== PPBP, Platelet basic protein, Homo sapiens ==

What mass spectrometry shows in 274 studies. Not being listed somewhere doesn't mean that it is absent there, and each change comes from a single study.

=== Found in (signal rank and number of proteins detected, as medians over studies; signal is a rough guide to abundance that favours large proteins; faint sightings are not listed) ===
* blood platelets	#5 of 2600 (4 studies, 2 to 2400)
* platelets	#13 of 3100 (7 studies, 3 to 110)
* leukocytes	#24 of 880 (1 study)
* vertebra	#82 of 5700 (1 study)
* skeletal muscle interstitial fluid	#34 of 380 (1 study)
* vertebra bone marrow	#130 of 5400 (1 study)
* pelvis	#140 of 5400 (1 study)
* platelet-rich fibrin	#31 of 180 (1 study)
* mural thrombus	#150 of 1700 (1 study)
* skull	#240 of 4200 (2 studies, 160 to 320)
* white blood cells	#170 of 2100 (2 studies, 47 to 300)
* blood serum	#78 of 320 (35 studies, middle half 66 to 92)
* pelvis bone marrow	#440 of 5500 (1 study)
* CD34+ bone marrow cells	#410 of 4100 (1 study)
* blood	#220 of 950 (3 studies, 160 to 460)
* chorionic villus	#200 of 680 (1 study)
* blood plasma	#150 of 360 (55 studies, middle half 120 to 170)
* intermediate monocytes	#530 of 4100 (1 study)
* red blood cells	#190 of 520 (4 studies, 26 to 280)
* blood plasma (Homo sapiens with Severe acute respiratory syndrome coronavirus 2)	#150 of 290 (1 study)
* thrombus	#370 of 1800 (2 studies, 79 to 660)
* monocytes	#550 of 3400 (2 studies, 58 to 1000)
* AML blasts	#700 of 5000 (1 study)
* aortic valve	#610 of 3800 (1 study)
* monocyte-derived dendritic cells	#490 of 2100 (1 study)
* peripheral blood leukemia cells	#810 of 5600 (3 studies, 240 to 1000)
* carotid artery	#180 of 280 (1 study)
* peripheral blood leukocytes	#710 of 4100 (1 study)
* spleen	#670 of 3200 (1 study)
* CD4+CCR6+ T cells	#870 of 5000 (1 study)
* amniotic fluid	#540 of 1800 (1 study)
* skull bone marrow	#850 of 4300 (1 study)
* surgical drain fluid	#590 of 1700 (1 study)
* dermal interstitial fluid	#320 of 480 (1 study)
* peripheral blood AML blasts	#1100 of 5500 (1 study)
* mobilized peripheral blood CD34+ cells	#1400 of 8300 (1 study)
* placenta	#690 of 2000 (2 studies, 600 to 780)
* subcutaneous adipose tissue	#990 of 3900 (3 studies, 780 to 2400)
* aqueous humor	#620 of 1500 (2 studies, 540 to 700)
* meninges	#930 of 3100 (1 study)
* lung	#1100 of 3400 (7 studies, 460 to 4500)
* sural nerve	#580 of 920 (1 study)
* outer annulus fibrosus	#750 of 1500 (1 study)
* head and neck squamous cell carcinoma tumor	#1900 of 9200 (1 study)
* bronchoalveolar lavage fluid	#880 of 2000 (1 study)
* low-density neutrophils	#1100 of 3100 (1 study)
* ovarian tumor	#1900 of 8900 (1 study)
* coronary artery	#610 of 880 (1 study)
* NP/inner annulus fibrosus	#700 of 990 (1 study)
* skeletal muscle	#1100 of 2400 (5 studies, 310 to 2900)
* bone marrow plasma cells	#1600 of 4900 (2 studies, 740 to 2400)
* blood neutrophils	#1500 of 3900 (4 studies, 220 to 3500)
* sonicate fluid	#1200 of 1900 (2 studies, 570 to 1900)
* colorectal tumor	#2900 of 10000 (1 study)
* uterine fluid	#1400 of 2400 (1 study)
* intestine	#1400 of 2200 (1 study)
* anterior lens capsule	#2200 of 5500 (1 study)
* adrenal medulla	#1600 of 2400 (1 study)
* skin	#1900 of 3400 (3 studies, 920 to 3600)
* carotid atherosclerotic plaque	#2200 of 4400 (1 study)
* colon	#2300 of 4800 (3 studies, 450 to 3000)
* activated CD4+ T cells	#2000 of 3400 (1 study)
* breast	#1800 of 2600 (1 study)
* colon submucosa/wall	#1900 of 3000 (1 study)
* CD4+ T cells	#2200 of 4000 (2 studies, 81 to 4400)
* induced regulatory T cells	#2100 of 3500 (1 study)
* glioblastoma	#2400 of 4300 (2 studies, 1200 to 3500)
* liver	#2500 of 4800 (9 studies, middle half 1700 to 2800)
* nasal mucosa	#2300 of 4000 (1 study)
* myocardium	#2900 of 6000 (1 study)
* synovial membrane	#3100 of 7000 (1 study)
* pancreatic tumor	#3400 of 8200 (2 studies, 2400 to 4500)
* kidney tubulointerstitium	#3100 of 6800 (1 study)
* CD34+ hematopoietic stem/progenitor cells	#3200 of 7000 (1 study)
* placental villi (Homo sapiens with Zika virus)	#2200 of 3200 (1 study)
* glioblastoma tumor	#2200 of 3100 (1 study)
* medulloblastoma tumor	#3600 of 8300 (1 study)
* 3D bone model	#2300 of 3300 (1 study)
* medulloblastoma	#3500 of 7700 (2 studies, 3500 to 3600)
* right atrium	#3100 of 5300 (1 study)
* craniopharyngioma	#3100 of 5300 (1 study)
* monocyte-derived macrophages	#3200 of 5500 (2 studies, 1800 to 4600)
* Burkitt lymphoma tumor	#3000 of 4900 (1 study)
* naive T cells	#3200 of 5400 (1 study)
* high-grade glioma	#3000 of 4600 (1 study)
* mesenchymal stem cells	#4000 of 7500 (1 study)
* peripheral blood mononuclear cells	#3700 of 6300 (1 study)
* melanoma	#3700 of 6100 (2 studies, 2900 to 4500)
* pleura	#3600 of 5500 (1 study)
* left ventricle	#3900 of 6100 (2 studies, 3300 to 4400)
* left atrium	#3600 of 5300 (1 study)
* leukemic stem/progenitor cells	#4600 of 7800 (1 study)
* prefrontal cortex	#5000 of 8500 (1 study)
* liver metastasis	#4600 of 7000 (1 study)

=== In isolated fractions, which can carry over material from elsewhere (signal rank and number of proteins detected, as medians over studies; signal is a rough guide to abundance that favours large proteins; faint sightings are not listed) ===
* platelet releasate, secreted proteins	#2 of 170 (1 study)
* platelets, secretome	#7 of 1900 (1 study)
* platelets, extracellular vesicles	#8 of 570 (2 studies, 2 to 14)
* blood plasma, perchloric acid-soluble fraction	#12 of 660 (1 study)
* blood plasma, bead-enriched proteins	#23 of 240 (1 study)
* blood serum, depleted of abundant proteins	#37 of 500 (16 studies, middle half 18 to 62)
* blood serum, pH 7 aqueous phase fraction	#34 of 170 (1 study)
* blood serum, pH 11 aqueous phase fraction	#35 of 180 (1 study)
* blood plasma, extracellular vesicles	#76 of 830 (11 studies, middle half 40 to 140)
* blood serum, pH 11 detergent phase fraction	#38 of 160 (1 study)
* blood plasma, depleted of abundant proteins	#81 of 660 (25 studies, middle half 48 to 120)
* leukocyte- and platelet-rich fibrin, culture medium	#98 of 900 (1 study)
* blood plasma, HDL	#52 of 200 (1 study)
* mesenchymal stromal cells, extracellular vesicles	#200 of 2200 (1 study)
* aorta, heparin cation exchange peak	#220 of 1900 (1 study)
* blood, depleted of abundant proteins	#160 of 1100 (1 study)
* iPSC-derived cardiomyocytes, culture medium	#250 of 1500 (1 study)
* iPSC-derived motor neurons, synaptosomes	#670 of 3300 (1 study)

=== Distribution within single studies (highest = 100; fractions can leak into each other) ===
* SUM149PT cells 100, BT-20 cells 19, HCC1143 cells 16, HCC38 cells 13, down to MCF7 cells 7
* white adipose tissue 100, stromal vascular fraction 50

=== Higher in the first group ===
* gefitinib (48 h) vs untreated, both with control siRNA — human A431 epidermoid carcinoma cells — 1.3-fold (n=3)
* activated platelet-rich plasma vs platelet-poor plasma — blood plasma fractions of elderly patients after depletion of abundant proteins — 21-fold (n=32)
* 9 months after Roux-en-Y gastric bypass vs before surgery — non-depleted blood plasma of adults with obesity undergoing Roux-en-Y gastric bypass — 1.6-fold (n=25)
* pulmonary arterial hypertension vs healthy control — blood plasma from adult humans — 1.7-fold (n=76)
* serum vs plasma — blood serum from human donors vs blood plasma from human donors — 4.5-fold (n=72)
* complicated lesion vs atheromatous plaque — human carotid artery tissue — quantified only in complicated lesion (n=5)
* complicated lesion vs atheromatous plaque — human carotid artery tissue — quantified only in Complicated lesion (n=5)
* 0.1% blood spike-in vs no blood — cerebrospinal fluid from human donors — 8.7-fold (n=4)
* 1% blood spike-in vs no blood — cerebrospinal fluid from human donors — 26-fold (n=4)
* subarachnoid hemorrhage vs control — cerebrospinal fluid from human patients — 3.7-fold (n=4)
* inflamed Crohn's disease vs non-IBD control — colon mucosa from surgical resections of humans — quantified only in CD inflamed (n=8)
* aneurysm tissue without thrombus vs control aorta — infrarenal abdominal aorta tissue from human adults — 6.6-fold (n=5)
* formalin-fixed paraffin-embedded vs fresh frozen preservation — WHO grade I meningioma tumour tissue from patients — 1.7-fold (n=8)
* 2 days after wounding vs 1 day after wounding — full-thickness skin biopsies from leg wounds of healthy older adults — 1.9-fold (n=14)
* 7 days after wounding vs 1 day after wounding — full-thickness skin biopsies from leg wounds of healthy older adults — 1.7-fold (n=14)
* periprosthetic joint infection vs non-infectious arthroplasty failure — sonicate fluid from arthroplasty components removed at revision surgery from people — 3.2-fold (n=24)
* reconditioning with whole blood vs decellularized — tissue-engineered human veins — 3.6-fold (n=15)

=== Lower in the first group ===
* adrenocortical tumour vs normal adrenal tissue — adrenal gland tissue from children — 7-fold (n=32)
* myelomeningocele vs healthy fetuses — amniotic fluid supernatant from human fetal pregnancies — 1.5-fold (n=18)
* MIS-C acute stage vs febrile viral infection — blood plasma of children — 2.7-fold (n=16)
* 7 days storage vs immediate processing, citrate tube — large extracellular vesicles isolated from blood plasma of healthy adults — 22-fold (n=3)
* ARDS vs healthy controls — serum from human adults — 5.3-fold (n=5)
* ventilator-associated pneumonia vs healthy controls — serum from human adults — 3.2-fold (n=4)
* atheromatous plaque vs healthy artery — human carotid artery tissue — quantified only in Healthy (n=5)
* hepatocellular carcinoma tumor vs adjacent non-tumorous liver — immune cell-depleted cell pellets (tumor, hepatocyte and stromal cells) from liver tissue of patients with hepatocellular carcinoma — 2.7-fold (n=29)
* lung adenocarcinoma vs matched adjacent normal lung — surgically resected lung tissue from lung adenocarcinoma patients — 4.5-fold (n=22)
* lung tumor vs normal tumor-adjacent tissue — lung tissue of non-small cell lung cancer patients — 5-fold (n=25)

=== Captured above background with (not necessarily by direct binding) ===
* nanoparticle set A enrichment vs no nanoparticles — human cerebrospinal fluid peptides in the flow-through of mixed-mode anion exchange glycopeptide enrichment — 19-fold (n=2)

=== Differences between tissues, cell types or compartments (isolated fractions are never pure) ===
* heparin cation exchange peak vs protein extract — guanidine-HCl extracts of thoracic aortic aneurysm tissue from patients — 27-fold higher (n=4)
* extracellular vesicles vs neat plasma — Homo sapiens blood plasma — 3.9-fold lower (n=2, technical repeats)
* dermal interstitial fluid vs blood plasma — Homo sapiens — 9.5-fold lower (n=5)
* skull vs vertebra — Homo sapiens — 1.5-fold lower (n=15)

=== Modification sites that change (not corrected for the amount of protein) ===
* S55 phosphorylation (P02775): CRP-XL (10 µg/ml, 5 min) vs resting — washed blood platelets from healthy adult volunteers — 1.3-fold lower (n=5)
* Y58 phosphorylation (P02775): CRP-XL (10 µg/ml, 5 min) vs resting — washed blood platelets from healthy adult volunteers — 1.3-fold lower (n=5)